## Biotin carboxylase (accC), Clostridioides difficile

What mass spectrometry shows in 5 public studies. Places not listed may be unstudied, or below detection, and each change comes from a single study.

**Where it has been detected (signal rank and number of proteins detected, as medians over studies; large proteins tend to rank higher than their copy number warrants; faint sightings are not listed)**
  spores — no. 110 of 1100 (1 study)
  cultured cells (Clostridioides difficile with Agathobacter rectalis) — no. 400 of 1700 (1 study)
  cultured cells — no. 460 of 1600 (3 studies, 300 to 560)

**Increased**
  Clostridioides difficile 630 grown anaerobically in mGAM medium; co-culture with Agathobacter rectalis vs mono-culture: 1.5× (n=4)

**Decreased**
  spores of Clostridioides difficile 630 vs vegetative cells of Clostridioides difficile 630 grown in culture; spores vs vegetative cells: 2.9× (n=3)